## mud Mushroom body defect protein in Drosophila melanogaster

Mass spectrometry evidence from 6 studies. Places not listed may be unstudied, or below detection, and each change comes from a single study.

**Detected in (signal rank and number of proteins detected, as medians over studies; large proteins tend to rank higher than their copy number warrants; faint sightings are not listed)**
testis	#830 of 5700 (1 study)
embryo	#860 of 1600 (1 study)
S2R+ cells	#2100 of 4200 (1 study)
prepupa	#2700 of 6900 (1 study)

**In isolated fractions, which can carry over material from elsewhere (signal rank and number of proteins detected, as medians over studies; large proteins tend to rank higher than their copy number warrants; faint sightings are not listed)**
Kc167 cells, nucleus	#870 of 3600 (1 study)

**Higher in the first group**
salm knockdown vs wild type [indirect flight muscles of adult Drosophila melanogaster]: 1.5x (n=2)